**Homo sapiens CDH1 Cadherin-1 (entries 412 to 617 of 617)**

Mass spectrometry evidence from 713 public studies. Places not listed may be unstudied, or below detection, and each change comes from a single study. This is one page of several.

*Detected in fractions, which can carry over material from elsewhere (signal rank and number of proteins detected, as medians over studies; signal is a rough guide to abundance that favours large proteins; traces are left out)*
* nasal epithelial cells, mucus: #340 of 4000 (1 study)
* A431 cells, culture medium: #190 of 1100 (1 study)
* HBEC34-KT cells, culture medium: #220 of 1400 (1 study)
* KM12L4a cells, culture medium: #310 of 2700 (1 study)
* bronchial epithelial cells, mucus: #390 of 4000 (1 study)
* HPDE H6c7 cells, culture medium: #140 of 510 (1 study)
* HCT116 cells, culture medium: #310 of 2400 (2 studies, 290 to 330)
* PNT2 cells, membranes: #340 of 3000 (1 study)
* Capan-2 cells, culture medium: #150 of 560 (1 study)
* HPDE cells, culture medium: #300 of 2000 (1 study)
* NCI-H358 cells in decellularized lung scaffold, extracellular matrix extract (Homo sapiens with Rattus norvegicus): #380 of 3000 (1 study)
* RL95-2 cells, extracellular vesicles: #270 of 1400 (1 study)
* HNSCC cell lines, culture medium: #390 of 3000 (1 study)
* blood serum, depleted of abundant proteins: #180 of 660 (2 studies, 110 to 250)
* colorectal cancer cell lines, culture medium: #480 of 4100 (1 study)
* HCT116 cells, membranes: #420 of 3100 (2 studies, 170 to 670)
* skin, amyloid fibril extract: #340 of 1900 (1 study)
* EBV B lymphoblastoid cells, cell surface: #420 of 2700 (1 study)
* MDA-MB-231 cells, extracellular vesicles: #370 of 2100 (1 study)
* SW480 cells, culture medium: #490 of 3700 (2 studies, 340 to 640)
* iPSC-derived astrocytes, culture medium: #460 of 3100 (1 study)
* induced pluripotent stem cells, culture medium: #340 of 1600 (1 study)
* SK-OV-3 cells, extracellular vesicles: #310 of 1200 (1 study)
* blood plasma, extracellular vesicles: #280 of 930 (1 study)
* HT-1197 cells, amyloid fraction: #390 of 1500 (1 study)
* naive pluripotent stem cells, chromatin: #770 of 5600 (1 study)
* keratinocytes, integrin adhesion complexes: #400 of 1500 (1 study)
* AsPC-1 cells, culture medium: #380 of 1300 (1 study)
* NCI-H2081 cells, culture medium: #400 of 1400 (1 study)
* pancreatic cancer cells, culture medium: #390 of 1300 (1 study)
* primary NK cells, extracellular vesicles: #480 of 1700 (1 study)
* MCF10A cells, extracellular vesicles: #540 of 2100 (1 study)
* amniotic fluid, extracellular vesicles: #900 of 4100 (2 studies, 850 to 950)
* metastatic melanoma tissue, extracellular vesicles: #1100 of 6000 (1 study)
* cancer-associated fibroblasts, culture medium: #940 of 4100 (1 study)
* liver, low-speed pellet: #930 of 3600 (1 study)
* lung cancer cell lines, culture medium: #1000 of 4100 (1 study)
* induced pluripotent stem cells, mitochondria-enriched membranes: #990 of 3300 (1 study)
* Huh7 cells, cytoplasm: #1400 of 5700 (1 study)

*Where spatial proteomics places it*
* plasma membrane: HCC827 cells, NCI-H322 cells, HEK293 cells, CFBE41o- cells
* endoplasmic reticulum (UniProt gives cell junction and adherens junction): A549 cells

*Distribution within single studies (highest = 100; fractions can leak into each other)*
* prostate cancer cell lines 100, esophagus cancer cell lines 99, upper aerodigestive tract cancer cell lines 92, endometrium cancer cell lines 87, down to thyroid cancer cells 6
* HCC1954 cells 100, HCC70 cells 73, HCC1937 cells 73, MCF7 cells 66, down to SK-BR-3 cells 31
* T47D cells 100, HCC1419 cells 90, BT-20 cells 88, MCF7 cells 87, down to MDA-MB-157 cells 37
* HCC1937 cells 100, HCC2157 cells 45, SUM185PE cells 44, MDA-MB-468 cells 42, down to BT-549 cells 18
* hepatocytes 100, Kupffer cells 11
* induced pluripotent stem cells 100, embryoid bodies 25, foreskin fibroblasts 7
* HT-29 cells 100, induced pluripotent stem cells 41, RKO cells 5
* embryonic stem cells 100, embryoid bodies 60, foreskin fibroblasts 30
* embryoid bodies 100, embryonic stem cells 39, foreskin fibroblasts 22
* EBV B lymphoblastoid cells cell surface 100, RS4;11 cells cell surface 2
* SU.86.86 cells 100, KYSE-270 cells 38, TT cells 23, COR-L24 cells 18
* embryonic stem cells 100, 2102Ep cells 41
* Caco-2 cells membranes 100, PNT2 cells membranes 33
* MKN cells 100, NUGC cells 76
* induced pluripotent stem cells 100
* HCT116 cells 100, HEK293T cells 13, RPE1 cells 5, U2OS cells 4
* PLC/PRF/5 cells 100, HuH-6 cells 87, Hep3B cells 70, Huh7 cells 44, down to HLE cells 2
* A431 cells 100, MCF7 cells 62
* Panc 10.05 cells 100, SW1990 cells 87, HPAC cells 60, AsPC-1 cells 31, down to PANC-1 cells 1
* PLC/PRF/5 cells 100, Huh-6 cells 87, Hep3B cells 71, Huh7 cells 44, down to HLE cells 2
* NCI-H1975 cells culture medium 100, NCI-H1437 cells culture medium 67, NCI-H23 cells culture medium 8
* CaOV3 cells 100, NIH:OVCAR-3 cells 51, OVSAHO cells 38
* fractions of MDA-MB-231 cells: large extracellular vesicles 100, motile vesicles 22, small extracellular vesicles 19, blebbisomes 3

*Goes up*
* human 22Rv1 prostate cancer cells; long-term zinc treatment vs untreated: 5.2x (n=3)
* human A549 cells with doxycycline-induced expression of a V5-tagged protein; interferon alpha (500 U/mL, 16 h) vs untreated, in eGFP-expressing cells: 1.5x (n=3)
* human A549 lung epithelial cells carrying an ISG15-promoter Renilla reporter (AIR cells); IFN-beta deltaS13 10x vs mock: 1.5x (n=3)
* human A549 lung carcinoma cells; PRDX6 knockdown vs control siRNA, both with 4 Gy ionizing radiation: 2.1x (n=3)
* low molecular weight protein fraction of human serum; gastric carcinoma after surgery vs healthy controls: 1.5x (n=13)
* newly synthesized secreted proteins in culture medium of patient-derived colon organoids; microsatellite stable colorectal cancer vs healthy colon: 5.5x (n=3)
* secreted proteins in conditioned medium of cultured human cells; STM METTL3 inhibitor vs DMSO: 2.2x (n=4)
* serum-free conditioned medium (secretome) of human DLD1 colorectal cancer cells; TXNIP knockout vs non-targeting control: 1.3x (n=3)
* embryoid bodies differentiated from human HS980 embryonic stem cells vs human HS980 embryonic stem cells; embryoid body differentiation vs undifferentiated stem cells: 2.5x (n=3)
* human H1944 lung adenocarcinoma cells grown after hormone deprivation; hydrocortisone (2.75 µM, 48 h) vs vehicle: 1.6x (n=3)
* human HCT116 colorectal cancer cells; BRG1 knockout after 8 months vs early time point: 1.8x (n=2)
* left ventricular myocardium of adult women; non-peripartum cardiomyopathy vs healthy donors: 1.4x (n=4)
* human induced pluripotent stem cells undergoing hepatogenic differentiation; day 12 of HC3X differentiation vs day 0 undifferentiated: 2x (n=4)
* human induced pluripotent stem cells undergoing hepatogenic differentiation; day 20 of HC3X differentiation vs day 0 undifferentiated: 2.1x (n=4)
* human HepG2 cells; JMJD5 knockout vs wild type: 2.2x (n=3)
* human HT29 colorectal cancer cells; PHD2 and GSTP1 double knockout vs control: 2.2x (n=3)
* human HT-29 colorectal adenocarcinoma cells; 25 µM mitragynine (24 h) vs DMSO vehicle: 1.6x (n=5)
* human HT-29 colorectal adenocarcinoma cells; 50 µM mitragynine (24 h) vs DMSO vehicle: 2.3x (n=5)
* human Huh7 cells; 10 µM DUBTAC A1 (48 h) vs DMSO: 1.7x (n=3)
* human Huh7 hepatoma cells; 10 mM FAC vs untreated: 1.7x (n=4)
* induced hepatocytes differentiated from human iPSCs in culture vs human induced pluripotent stem cells; induced hepatocytes vs iPSCs, both control: 1.8x (n=5)
* human induced pluripotent stem cells 201B7 vs human dermal fibroblasts HDF1388 in culture; iPSC 201B7 vs parental dermal fibroblasts: 24x (n=3)
* human induced pluripotent stem cells differentiated into keratinocytes in culture; day 17 of differentiation vs day 0: 1.7x (n=5)
* human KOLF2.1J iPSCs differentiated into neurons in culture; day 14 of neuronal differentiation vs undifferentiated iPSCs: 3.3x (n=5)
* human Ff-I01 iPSCs differentiated into hepatocyte-like cells in 2D culture; day 13 of differentiation vs day 0 iPSCs: 6.8x (n=3)
* human Ff-I01 iPSCs differentiated into hepatocyte-like cells in 2D culture; day 17 of differentiation vs day 0 iPSCs: 23x (n=2)
* human Ff-I01 iPSCs differentiated into hepatocyte-like cells in 2D culture; day 21 of differentiation vs day 0 iPSCs: 15x (n=3)
* human jejunal enteroids derived from adult stem cells; basal-out suspension culture vs Matrigel culture, both in differentiation medium for 6 days: 1.7x (n=4)
* human jejunal enteroids derived from adult stem cells; apical-out suspension culture vs Matrigel culture, both in differentiation medium for 6 days: 2x (n=4)
* adjacent non-tumour kidney tissue from patients with chromophobe renal cell carcinoma; chromophobe renal cell carcinoma tumour vs adjacent healthy kidney tissue: 2.3x (n=10)
* formalin-fixed paraffin-embedded liver tissue from patients with hepatocellular carcinoma; lymphocyte-rich hepatocellular carcinoma vs adjacent normal tissue: 1.6x (n=13)
* human PANC-1 pancreatic cancer cells; RMC-7977 (24 h) vs DMSO: 1.9x (n=3)
* human PANC-1 pancreatic cancer cells; RMC-7977 (168 h) vs DMSO: 8.9x (n=3)
* pancreatic cells differentiated in vitro from human embryonic stem cell line HUES8; day 59 duct-like organoids vs day 13 pancreatic progenitors: 1.9x (n=3)
* human PaTu-8902 pancreatic cancer cells; 500 nM brequinar (7 days) vs DMSO: 1.7x (n=3)
* human PaTu-8902 pancreatic cancer cells; 5 uM brequinar (7 days) vs DMSO: 1.8x (n=3)
* human PC-3 prostate cancer cells; long-term zinc treatment vs untreated: 24x (n=3)
* saliva of adults with stage III grade C periodontitis; 6 months after non-surgical periodontal treatment vs before treatment: 1.8x (n=10)
* human SW620 colorectal adenocarcinoma cells vs human SW480 colorectal adenocarcinoma cells; SW620 vs SW480 cells: 1.8x (n=3)
* human naive pluripotent stem cells differentiated in 2D culture toward trophectoderm; 2% DMSO vs N2B27 medium without DMSO: 2.4x
* tumour interstitial fluid from human skin tumour biopsies; squamous cell carcinoma vs basal cell carcinoma: 1.9x (n=7)
* tissue-engineered human veins; reconditioning with whole blood vs decellularized: 2.4x (n=15)

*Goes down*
* adrenal gland tissue from children; adrenocortical tumour vs normal adrenal tissue: 2x (n=32)
* ascending colon biopsies from pediatric patients; Crohn's disease affected area vs non-affected area: 1.6x (n=32)
* serum from infants in a mother-infant cohort; 12 months of age vs 3 months of age: 1.7x (n=22)
* human C3A hepatocellular carcinoma cells; 3D culture vs 2D culture: 1.8x (n=3)
* human cerebral organoids derived from stem cells; day 25 vs day 0 of differentiation: 3.3x (n=4)
* human cerebral organoids derived from stem cells; day 43 vs day 0 of differentiation: 3.7x (n=4)
* human cerebral organoids derived from stem cells; day 70 vs day 0 of differentiation: 3.3x (n=4)
* human cerebral organoids derived from stem cells; day 120 vs day 0 of differentiation: 3.4x (n=4)
* extracellular vesicles isolated from the interstitium of human colon tissue; colon tumour vs non-tumour mucosa: 2x (n=10)
* colorectal adenocarcinoma tissue of colorectal cancer patients vs colonic mucosa of colorectal cancer patients; colorectal adenocarcinoma vs matched benign colonic mucosa: 1.5x (n=15)
* 10-week cortical organoids differentiated from human induced pluripotent stem cells vs human induced pluripotent stem cells (UCLiOO017-A-1 line); cortical organoids (IDMA medium) vs undifferentiated iPSCs: quantified only in iPSC (n=3)
* postoperative abdominal drain fluid of patients after gastrointestinal surgery, postoperative day 4; leakage vs no leakage on postoperative day 4: 2.3x (n=8)
* embryoid bodies differentiated from human hi12 iPSCs vs human hi12 induced pluripotent stem cells; embryoid bodies vs iPSCs: 4x (n=3)
* embryoid bodies differentiated from human H9 embryonic stem cells vs human H9 embryonic stem cells; embryoid body differentiation vs undifferentiated stem cells: 1.7x (n=3)
* pan-cytokeratin-positive keratinocytes laser-microdissected from FFPE skin biopsies of people; toxic epidermal necrolysis vs healthy skin: 2x (n=5)
* esophageal biopsies from humans; Barrett's esophagus vs normal esophagus: 2.4x (n=5)
* human HCCLM3 hepatocellular carcinoma cells; TGFB1 (10 ng/mL, 48 h) vs untreated: quantified only in untreated (n=3)
* human HEK293T cells; chronic heat stress 39 °C for 1 day vs 37 °C, wild type: 3.5x (n=3)
* human HEK293T cells; chronic heat stress 39 °C for 4 days vs 37 °C, Hsp90α knockout: 1.8x (n=3)
* human HEK293T cells; MG132 vs DMSO in complete medium: 1.7x (n=4)
* human HEK293T cells; MG132 vs DMSO in cysteine-free medium: 1.6x (n=4)
* human induced pluripotent stem cells undergoing hepatogenic differentiation; day 12 of hepatogenic differentiation vs day 0 undifferentiated: 2x (n=4)
* hepatic progenitor cells (day 9 of differentiation) derived from human embryonic stem cells; HNF4A DNA-binding domain deletion vs wild type, at day 9: quantified only in Day 9 WT (n=4)
* hepatic progenitor cells (day 9 of differentiation) derived from human embryonic stem cells; HNF4A SUMO consensus motif mutant (K365R, D367A) vs wild type, at day 9: quantified only in Day 9 WT (n=4)
* immature hepatocytes (day 16 of differentiation) derived from human embryonic stem cells; HNF4A DNA-binding domain deletion vs wild type, at day 16: 2.8x (n=4)
* human Huh7 hepatoma cells; MERS-CoV infection (24 h) vs mock: 2.2x (n=3)
* human hiPSC-derived Ngn2-induced neurons vs human hiPSCs; Ngn2-induced neurons (18 days) vs hiPSCs: 41x (n=2)
* H9 human embryonic stem cells differentiating into induced neurons by NGN2 induction; day 2 vs day 0 of neuronal differentiation: 2.7x (n=2)
* H9 human embryonic stem cells differentiating into induced neurons by NGN2 induction; day 4 vs day 0 of neuronal differentiation: 8.6x (n=2)
* H9 human embryonic stem cells differentiating into induced neurons by NGN2 induction; day 6 vs day 0 of neuronal differentiation: 30x (n=2)
* H9 human embryonic stem cells differentiating into induced neurons by NGN2 induction; day 8 vs day 0 of neuronal differentiation: 77x (n=2); this study has 2 more such comparisons
* human iPSC-derived NGN2-induced glial-free excitatory neurons (igNeurons) differentiated from iPSCs; 9 days of differentiation vs undifferentiated iPSCs: 4.3x (n=3)
* human iPSC-derived NGN2-induced glial-free excitatory neurons (igNeurons) differentiated from iPSCs; day 40 neurons vs undifferentiated iPSCs: 5x (n=3)
* human iPSC-derived endothelial cells vs human induced pluripotent stem cells; iPSC-derived endothelial cells (day 21) vs undifferentiated iPSCs: quantified only in iPSC (n=3)
* human KOLF2.1J iPSCs differentiated into neurons in culture; day 3 of neuronal differentiation vs undifferentiated iPSCs: 18x (n=5)
* human NGN3-inducible iPSC-derived neurons (NGN3m line) differentiated in culture; day 1 vs day 0 of doxycycline-induced NGN3 differentiation: 5.3x (n=3)
* human NGN3-inducible iPSC-derived neurons (NGN3m line) differentiated in culture; day 3 vs day 0 of doxycycline-induced NGN3 differentiation: 8.6x (n=3)
* human NGN3-inducible iPSC-derived neurons (NGN3m line) differentiated in culture; day 5 vs day 0 of doxycycline-induced NGN3 differentiation: 13x (n=3)
* human NGN3-inducible iPSC-derived neurons (NGN3m line) differentiated in culture; day 5 vs day 3 of doxycycline-induced NGN3 differentiation: 1.5x (n=3)
* human Ff-I01 iPSCs differentiated into hepatocyte-like cells in 2D culture; day 4 of differentiation vs day 0 iPSCs: 3.7x (n=2)
* human Ff-I01 iPSCs differentiated into hepatocyte-like cells in 2D culture; day 7 of differentiation vs day 0 iPSCs: 2.8x (n=3)
* human Ff-I01 iPSCs differentiated into hepatocyte-like cells in 2D culture; day 9 of differentiation vs day 0 iPSCs: 2.7x (n=3)
* human K029A melanoma cells; chronic BRAF-inhibitor resistant vs parental, both DMSO-treated: 17x (n=3)
* human KM-12 colorectal cancer cells; 100 nM CG-428 (2 h) vs DMSO: 1.5x (n=3)
* liver tissue from patients with hepatocellular carcinoma; hepatocellular carcinoma tumor vs adjacent non-tumor tissue: 1.9x (n=124)
* RIPA-insoluble protein fraction of human liver tissue; severe alcohol-related hepatitis vs healthy liver: 3.1x (n=11)
* lung tissue biopsies from adult patients; idiopathic pulmonary fibrosis vs control: 1.8x (n=11)
* early-stage non-small cell lung cancer tumours; large cell neuroendocrine carcinoma vs adenocarcinoma: 1.4x (n=10)
* human MCF10A cells; TGF-β1 (10 days) vs untreated: 2.4x (n=2)
* human MDA-MB-468 breast cancer cells; CD44 siRNA knockdown vs control: 1.4x (n=3)
* primary human nasal epithelial cells differentiated at air-liquid interface; SARS-CoV-2 infection (72 h) vs mock infection: 1.6x (n=6)
* 3D neural stem cell spheroids derived from human SBAD2 iPSCs by neural induction vs human SBAD2 induced pluripotent stem cells; day 21 neural stem cells vs day 0 iPSCs: quantified only in hiPSC D0 (n=5)
* human PC3 prostate cancer cells vs human RWPE-1 benign prostate epithelial cells; PC3 prostate cancer cells vs benign RWPE-1 cells, both in MEM: 4.2x (n=3)
* laser-microdissected cells from formalin-fixed prostate tissue of a patient with signet ring cell carcinoma; signet ring carcinoma cells vs non-cancerous epithelial cells: 1.6x (n=3)
* human induced pluripotent stem cell-derived retinal pigment epithelium monolayers; 12 h after enzymatic dissociation vs undissociated monolayer: 2.6x (n=3)
* human induced pluripotent stem cell-derived retinal pigment epithelium monolayers; 48 h after enzymatic dissociation vs undissociated monolayer: 2.3x (n=3)
* full-thickness skin biopsies from leg wounds of healthy older adults; 2 days after wounding vs 1 day after wounding: 1.5x (n=14)
* full-thickness skin biopsies from leg wounds of healthy older adults; 7 days after wounding vs 1 day after wounding: 1.7x (n=14)
* human pluripotent stem cells differentiating into cerebral organoids; 1 day vs 0 min of differentiation: 1.6x (n=4)
* human pluripotent stem cells differentiating into cerebral organoids; 4 days vs 0 min of differentiation: 3.4x (n=4)
* human pluripotent stem cells differentiating into cerebral organoids; 8 days vs 0 min of differentiation: 3.3x (n=4)
* urine of adult people; CKD stage 5 vs healthy controls: 3.9x (n=6)

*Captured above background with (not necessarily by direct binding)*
* human cerebrospinal fluid peptides in the flow-through of mixed-mode anion exchange glycopeptide enrichment; nanoparticle set A enrichment vs no nanoparticles: 11x (n=2)
* avidin pull-downs from cultured human epithelial cells surface-labelled on ice; furan-biotin BF with NBS oxidation vs DMSO only: quantified only in BF + NBS (n=3)
* avidin pull-downs from cultured human epithelial cells surface-labelled on ice; furan-biotin BF6 with NBS oxidation vs DMSO only: quantified only in BF6 + NBS (n=3)
* immunoprecipitates from human embryonic stem cells; anti-RBPMS pull-down vs IgG control: quantified only in RBPMS IP (n=3)
* cell surface of human 293T cells; biotinylated glycoproteins vs non-biotinylated background, TECPR2 mutant cells: 260x (n=4)
* anti-HA pull-downs from human HepG2-NTCP cells transfected with empty vector or HA-tagged hepatitis B virus core protein; HBc-HA pull-down vs empty vector control pull-down: quantified only in HBc-HA (n=3)
* anti-GFP pull-downs from human MCF-7 cells overexpressing GFP-tagged proteins vs anti-GFP pull-downs from human MCF-7 cells overexpressing GFP; GFP-TSPN6 pull-down vs GFP alone: 8.2x (n=4)
* anti-MFN2 immunoprecipitations from human MShef11 embryonic stem cells vs anti-IgG control immunoprecipitations from human MShef11 embryonic stem cells; MFN2 pull-down vs IgG control pull-down, in wild-type cells: 2.7x (n=3)
* immunoprecipitates from oocyte-like cells differentiated from human H9 embryonic stem cells with BMP4 and BOLL overexpression; anti-BOLL pull-down vs IgG control pull-down: 8.1x (n=2)
* NeutrAvidin pull-downs from polarized human T84 cell monolayers on transwell inserts; basolateral biotinylated pull-down vs non-biotinylated background: 140x (n=4)

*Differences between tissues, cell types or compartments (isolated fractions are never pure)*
* Homo sapiens; embryonal carcinoma cells vs foreskin fibroblasts: quantified only in EC cells (n=3)
* Homo sapiens; cultured fibroblasts vs cultured keratinocytes: quantified only in keratinocytes (n=5)
* Homo sapiens; embryonic stem cells vs foreskin fibroblasts: quantified only in hESCs (n=3)
* Homo sapiens; fibroblasts vs iPSCs: 13x lower (n=3)
* Homo sapiens; foreskin fibroblasts vs H9 embryonic stem cells: 3.3x lower (n=3)
* Homo sapiens; foreskin fibroblasts vs HS980 embryonic stem cells: 1.7x lower (n=3)
* Homo sapiens; HCT116 vs HCT15 cells, both with BSA vehicle: 4.4x lower (n=6)
* Homo sapiens; hepatic stellate cells vs hepatocytes: quantified only in Hepatocytes (n=3)
* Homo sapiens; HLE cells vs PH5CH hepatocytes: 8.3x lower (n=3)
* Homo sapiens; HT-29 cells vs iPSCs: 2.5x higher (n=3)
* Homo sapiens; HUVECs vs iPSCs: quantified only in iPSC (n=3)
* Homo sapiens; hiPS cells vs HEK293 cells, both carrying inducible KRAB-dCas9: 46x higher (n=3)
* Homo sapiens; KURAMOCHI vs OVSAHO cells: quantified only in OVSAHO (n=6)
* Homo sapiens; KURAMOCHI vs NIHOVCAR3 cells: quantified only in NIHOVCAR3 (n=6)
* Homo sapiens; KURAMOCHI vs CAOV3 cells: quantified only in CAOV3 (n=6)
* Homo sapiens; liver sinusoidal endothelial cells vs hepatocytes: quantified only in Hepatocytes (n=3)
* Homo sapiens; MCF-7 vs HEK293 cells: 10x higher (n=3)
* Homo sapiens; islets vs exocrine tissue, non-pregnant: 1.8x lower (n=6)
* Homo sapiens; stroma vs tumor epithelium: 33x lower (n=15)
* Homo sapiens; PC3 vs 22RV1 cells, both vehicle controls in full medium: quantified only in 22RV1 control (n=2)
* Homo sapiens; RKO cells vs iPSCs: 8.2x lower (n=3)
* Homo sapiens cell surface; RS4;11 B-ALL cells vs EBV B lymphoblastoid cells: 44x lower (n=3)
* human SW480 colorectal cancer cells; small extracellular vesicles vs cell lysate: 19x higher (n=3)
* human SW480 colorectal cancer cells; large extracellular vesicles vs cell lysate: 10x higher (n=3)

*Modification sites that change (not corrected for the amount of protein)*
* S793 phosphorylation (P12830): human OE19 oesophageal adenocarcinoma cells; lapatinib (24 h) vs DMSO: 1.6x higher (n=3)
* S793 phosphorylation (P12830): human pancreatic islets from an organ donor; GLP-1 (100 nM) vs buffer with 10 mM glucose: 2.5x lower (n=4)
* S793 phosphorylation (P12830): human pluripotent stem cells differentiating into cerebral organoids; 4 days vs 0 min of differentiation: 1.6x lower (n=4)
* Y797 phosphorylation (P12830): human MCF7 breast cancer cells; tamoxifen-resistant (TAMR) vs parental, both serum-starved and unstimulated: 4.3x higher (n=3)